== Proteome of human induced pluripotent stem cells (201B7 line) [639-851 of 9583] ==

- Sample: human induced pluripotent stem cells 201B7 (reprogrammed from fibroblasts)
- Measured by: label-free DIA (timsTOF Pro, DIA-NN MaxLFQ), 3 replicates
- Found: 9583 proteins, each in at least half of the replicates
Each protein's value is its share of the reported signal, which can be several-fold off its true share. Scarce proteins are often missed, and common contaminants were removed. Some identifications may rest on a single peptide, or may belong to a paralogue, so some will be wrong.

RFC5 (Replication factor C subunit 5): 0.033%; TLN1 (Talin-1): 0.033%; PSMC1 (26S proteasome regulatory subunit 4): 0.033%; COX7A2 (Cytochrome c oxidase subunit 7A2, mitochondrial): 0.033%; PPM1G (Protein phosphatase 1G): 0.033%; DLD (Dihydrolipoyl dehydrogenase, mitochondrial): 0.033%; ADRM1 (Proteasomal ubiquitin receptor ADRM1): 0.033%; ANXA2 (Annexin A2): 0.033%; RBMX (RNA-binding motif protein, X chromosome): 0.033%; GNL3 (Guanine nucleotide-binding protein-like 3): 0.033%; EFTUD2 (116 kDa U5 small nuclear ribonucleoprotein component): 0.033%; MFGE8 (Lactadherin): 0.033%; DHCR24 (Delta(24)-sterol reductase): 0.033%; TRIM71 (E3 ubiquitin-protein ligase TRIM71): 0.033%; TXNDC5 (Thioredoxin domain-containing protein 5): 0.033%; ATP1B3 (Sodium/potassium-transporting ATPase subunit beta-3): 0.033%; PEPD (Xaa-Pro dipeptidase): 0.033%; ARF4 (ADP-ribosylation factor 4): 0.032%; PPID (Peptidyl-prolyl cis-trans isomerase D): 0.032%; G6PD (Glucose-6-phosphate 1-dehydrogenase): 0.032%; NAT10 (RNA cytidine acetyltransferase): 0.032%; EIF3F (Eukaryotic translation initiation factor 3 subunit F): 0.032%.
PCNP (PEST proteolytic signal-containing nuclear protein): 0.032%; EMD (Emerin): 0.032%; PSMG1 (Proteasome assembly chaperone 1): 0.032%; PSIP1 (PC4 and SFRS1-interacting protein): 0.032%; CDC42 (Cell division control protein 42 homolog): 0.032%; CNGA2 (Cyclic nucleotide-gated channel alpha-2): 0.032%; TXNDC12 (Thioredoxin domain-containing protein 12): 0.032%; SEC31A (Protein transport protein Sec31A): 0.032%; GOT1 (Aspartate aminotransferase, cytoplasmic): 0.032%; MRTO4 (mRNA turnover protein 4 homolog): 0.032%; TMED9 (Transmembrane emp24 domain-containing protein 9): 0.032%; TUBB2A (Tubulin beta-2A chain): 0.032%; ENO3 (Beta-enolase): 0.032%; GNAI3 (Guanine nucleotide-binding protein G(i) subunit alpha-3): 0.032%; PDHA1 (Pyruvate dehydrogenase E1 component subunit alpha, somatic form, mitochondrial): 0.032%; SMARCA4 (SWI/SNF-related matrix-associated actin-dependent regulator of chromatin subfamily A member 4): 0.031%; TUBB4B (Tubulin beta-4B chain): 0.031%; H1-1 (Histone H1.1): 0.031%; BCAP31 (B-cell receptor-associated protein 31): 0.031%; PSMD14 (26S proteasome non-ATPase regulatory subunit 14): 0.031%; DDX47 (Probable ATP-dependent RNA helicase DDX47): 0.031%; EIF3L (Eukaryotic translation initiation factor 3 subunit L): 0.031%.
SALL2 (Sal-like protein 2): 0.031%; AHSA1 (Activator of 90 kDa heat shock protein ATPase homolog 1): 0.031%; RBM39 (RNA-binding protein 39): 0.031%; USP7 (Ubiquitin carboxyl-terminal hydrolase 7): 0.031%; LGALS1 (Galectin-1): 0.031%; SSBP1 (Single-stranded DNA-binding protein, mitochondrial): 0.031%; TCERG1 (Transcription elongation regulator 1): 0.031%; GNG5 (Guanine nucleotide-binding protein G(I)/G(S)/G(O) subunit gamma-5): 0.031%; RSU1 (Ras suppressor protein 1): 0.031%; PSMD4 (26S proteasome non-ATPase regulatory subunit 4): 0.031%; HADHB (Trifunctional enzyme subunit beta, mitochondrial): 0.031%; PRMT5 (Protein arginine N-methyltransferase 5): 0.031%; TMA7 (Translation machinery-associated protein 7): 0.031%; ACTL6A (Actin-like protein 6A): 0.031%; TOP2B (DNA topoisomerase 2-beta): 0.031%; NME1 (Nucleoside diphosphate kinase A): 0.031%; PCNA (Proliferating cell nuclear antigen): 0.031%; TAGLN2 (Transgelin-2): 0.031%; PPA1 (Inorganic pyrophosphatase): 0.031%; DPP3 (Dipeptidyl peptidase 3): 0.03%; MAP1B (Microtubule-associated protein 1B): 0.03%; OXSR1 (Serine/threonine-protein kinase OSR1): 0.03%.
TAGLN (Transgelin): 0.03%; LAMP2 (Lysosome-associated membrane glycoprotein 2): 0.03%; NDUFS3 (NADH dehydrogenase [ubiquinone] iron-sulfur protein 3, mitochondrial): 0.03%; EIF3K (Eukaryotic translation initiation factor 3 subunit K): 0.03%; C1QTNF8 (Complement C1q tumor necrosis factor-related protein 8): 0.03%; CALU (Calumenin): 0.03%; RPS26 (Small ribosomal subunit protein eS26): 0.03%; PCMT1 (Protein-L-isoaspartate(D-aspartate) O-methyltransferase): 0.03%; SMARCC1 (SWI/SNF complex subunit SMARCC1): 0.03%; IDE (Insulin-degrading enzyme): 0.03%; H1-10 (Histone H1.10): 0.03%; CSTF2 (Cleavage stimulation factor subunit 2): 0.03%; RPA1 (Replication protein A 70 kDa DNA-binding subunit): 0.03%; HM13 (Signal peptide peptidase): 0.03%; FDPS (Farnesyl pyrophosphate synthase): 0.03%; CPVL (Probable serine carboxypeptidase CPVL): 0.03%; GLOD4 (Glyoxalase domain-containing protein 4): 0.03%; HK1 (Hexokinase-1): 0.029%; ZNF207 (BUB3-interacting and GLEBS motif-containing protein ZNF207): 0.029%; MT-ATP6 (ATP synthase F(0) complex subunit a): 0.029%; AP1G1 (AP-1 complex subunit gamma-1): 0.029%; GLG1 (Golgi apparatus protein 1): 0.029%.
XRN2 (5'-3' exoribonuclease 2): 0.029%; YWHAB (14-3-3 protein beta/alpha): 0.029%; CAPZA2 (F-actin-capping protein subunit alpha-2): 0.029%; TBCA (Tubulin-specific chaperone A): 0.029%; APEH (Acylamino-acid-releasing enzyme): 0.029%; PPME1 (Protein phosphatase methylesterase 1): 0.029%; TECR (Very-long-chain enoyl-CoA reductase): 0.029%; ALDH18A1 (Delta-1-pyrroline-5-carboxylate synthase): 0.029%; GCN1 (Stalled ribosome sensor GCN1): 0.029%; LAMC1 (Laminin subunit gamma-1): 0.029%; GSR (Glutathione reductase, mitochondrial): 0.029%; NSFL1C (NSFL1 cofactor p47): 0.029%; IQGAP1 (Ras GTPase-activating-like protein IQGAP1): 0.029%; VARS2 (Valine--tRNA ligase, mitochondrial): 0.029%; CSTB (Cystatin-B): 0.029%; PREP (Prolyl endopeptidase): 0.029%; EIF5 (Eukaryotic translation initiation factor 5): 0.029%; ETFA (Electron transfer flavoprotein subunit alpha, mitochondrial): 0.029%; BZW2 (eIF5-mimic protein 1): 0.029%; VPS35 (Vacuolar protein sorting-associated protein 35): 0.029%; SF3A3 (Splicing factor 3A subunit 3): 0.029%; ITPA (Inosine triphosphate pyrophosphatase): 0.029%.
CLNS1A (Methylosome subunit pICln): 0.029%; MAGOHB (Protein mago nashi homolog 2): 0.029%; SOD2 (Superoxide dismutase [Mn], mitochondrial): 0.029%; UQCRC2 (Cytochrome b-c1 complex subunit 2, mitochondrial): 0.029%; SRSF11 (Serine/arginine-rich splicing factor 11): 0.028%; UBE2D2 (Ubiquitin-conjugating enzyme E2 D2): 0.028%, detected in 2 of 3; TNPO3 (Transportin-3): 0.028%; PSMD3 (26S proteasome non-ATPase regulatory subunit 3): 0.028%; RAC1 (Ras-related C3 botulinum toxin substrate 1): 0.028%; MAGED2 (Melanoma-associated antigen D2): 0.028%; PFDN2 (Prefoldin subunit 2): 0.028%; PAK1 (Serine/threonine-protein kinase PAK 1): 0.028%; COX5B (Cytochrome c oxidase subunit 5B, mitochondrial): 0.028%; CORO1C (Coronin-1C): 0.028%; ATP1A1 (Sodium/potassium-transporting ATPase subunit alpha-1): 0.028%; U2SURP (U2 snRNP-associated SURP motif-containing protein): 0.028%; PTBP2 (Polypyrimidine tract-binding protein 2): 0.028%; ANXA3 (Annexin A3): 0.028%; LRRC40 (Leucine-rich repeat-containing protein 40): 0.028%; NIPSNAP1 (Protein NipSnap homolog 1): 0.028%; NUDT5 (ADP-sugar pyrophosphatase): 0.028%; LARP1 (La-related protein 1): 0.028%.
UQCRH (Cytochrome b-c1 complex subunit 6, mitochondrial): 0.028%; EIF4E (Eukaryotic translation initiation factor 4E): 0.028%; AIFM1 (Apoptosis-inducing factor 1, mitochondrial): 0.028%; ALDOC (Fructose-bisphosphate aldolase C): 0.028%; CYP2S1 (Cytochrome P450 2S1): 0.028%; EIF5B (Eukaryotic translation initiation factor 5B): 0.028%; MARCKSL1 (MARCKS-related protein): 0.028%; AASS (Alpha-aminoadipic semialdehyde synthase, mitochondrial): 0.027%; NAA10 (N-alpha-acetyltransferase 10): 0.027%; DR1 (Protein Dr1): 0.027%; PAFAH1B1 (Platelet-activating factor acetylhydrolase IB subunit beta): 0.027%; GSPT1 (Eukaryotic peptide chain release factor GTP-binding subunit ERF3A): 0.027%; CBX3 (Chromobox protein homolog 3): 0.027%; THOC2 (THO complex subunit 2): 0.027%; SMARCA5 (SWI/SNF-related matrix-associated actin-dependent regulator of chromatin subfamily A member 5): 0.027%; OSTC (Oligosaccharyltransferase complex subunit OSTC): 0.027%; RFC4 (Replication factor C subunit 4): 0.027%; ANP32B (Acidic leucine-rich nuclear phosphoprotein 32 family member B): 0.027%; WDR43 (WD repeat-containing protein 43): 0.027%; SLC16A1 (Monocarboxylate transporter 1): 0.027%; HDAC2 (Histone deacetylase 2): 0.027%; MDN1 (Midasin): 0.027%.
BUB3 (Mitotic checkpoint protein BUB3): 0.027%; RBM8A (RNA-binding protein 8A): 0.027%; GLRX3 (Glutaredoxin-3): 0.027%; CTTN (Src substrate cortactin): 0.027%; PSMD13 (26S proteasome non-ATPase regulatory subunit 13): 0.027%; TM9SF3 (Transmembrane 9 superfamily member 3): 0.027%; SAMM50 (Sorting and assembly machinery component 50 homolog): 0.027%; UBTF (Nucleolar transcription factor 1): 0.027%; UBE2V2 (Ubiquitin-conjugating enzyme E2 variant 2): 0.027%; SLC25A6 (ADP/ATP translocase 3): 0.027%; IPO9 (Importin-9): 0.027%; UBE2M (NEDD8-conjugating enzyme Ubc12): 0.027%; ATXN2L (Ataxin-2-like protein): 0.027%; PSMC5 (26S proteasome regulatory subunit 8): 0.026%; MYG1 (MYG1 exonuclease): 0.026%; KDM1A (Lysine-specific histone demethylase 1A): 0.026%; ECPAS (Proteasome adapter and scaffold protein ECM29): 0.026%; VAPA (Vesicle-associated membrane protein-associated protein A): 0.026%; CUL1 (Cullin-1): 0.026%; RCN2 (Reticulocalbin-2): 0.026%; PSMB5 (Proteasome subunit beta type-5): 0.026%; CBX5 (Chromobox protein homolog 5): 0.026%.
H1-2 (Histone H1.2): 0.026%; DNAJA2 (DnaJ homolog subfamily A member 2): 0.026%; SACM1L (Phosphatidylinositol-3-phosphatase SAC1): 0.026%; FAM98A (Protein FAM98A): 0.026%; UBE2K (Ubiquitin-conjugating enzyme E2 K): 0.026%; ARPC1A (Actin-related protein 2/3 complex subunit 1A): 0.026%; FEN1 (Flap endonuclease 1): 0.026%; VRTN (Vertnin): 0.026%; DSG2 (Desmoglein-2): 0.026%; ITGB1 (Integrin beta-1): 0.026%; ACADM (Medium-chain specific acyl-CoA dehydrogenase, mitochondrial): 0.026%; LPCAT1 (Lysophosphatidylcholine acyltransferase 1): 0.026%; GAR1 (H/ACA ribonucleoprotein complex subunit 1): 0.026%; LONP1 (Lon protease homolog, mitochondrial): 0.026%; POU5F1 (POU domain, class 5, transcription factor 1): 0.026%; EIF3H (Eukaryotic translation initiation factor 3 subunit H): 0.026%; UBE2E2 (Ubiquitin-conjugating enzyme E2 E2): 0.026%; BAG6 (Large proline-rich protein BAG6): 0.026%; RPL7L1 (Ribosomal protein uL30-like): 0.026%; ADSL (Adenylosuccinate lyase): 0.026%; DLST (Dihydrolipoyllysine-residue succinyltransferase component of 2-oxoglutarate dehydrogenase complex, mitochondrial): 0.025%; AP2B1 (AP-2 complex subunit beta): 0.025%.
HACD3 (Very-long-chain (3R)-3-hydroxyacyl-CoA dehydratase 3): 0.025%; DNAJC7 (DnaJ homolog subfamily C member 7): 0.025%; NANS (N-acetylneuraminate-9-phosphate synthase): 0.025%; HNRNPUL1 (Heterogeneous nuclear ribonucleoprotein U-like protein 1): 0.025%; CDK1 (Cyclin-dependent kinase 1): 0.025%; ETFB (Electron transfer flavoprotein subunit beta): 0.025%; TSN (Translin): 0.025%; PELP1 (Proline-, glutamic acid- and leucine-rich protein 1): 0.025%; LYPLA2 (Acyl-protein thioesterase 2): 0.025%; HSPBP1 (Hsp70-binding protein 1): 0.025%; LSM6 (U6 snRNA-associated Sm-like protein LSm6): 0.025%; SSR1 (Translocon-associated protein subunit alpha): 0.025%; FKBP2 (Peptidyl-prolyl cis-trans isomerase FKBP2): 0.025%; ARAP1 (Arf-GAP with Rho-GAP domain, ANK repeat and PH domain-containing protein 1): 0.025%; STAT1 (Signal transducer and activator of transcription 1-alpha/beta): 0.025%.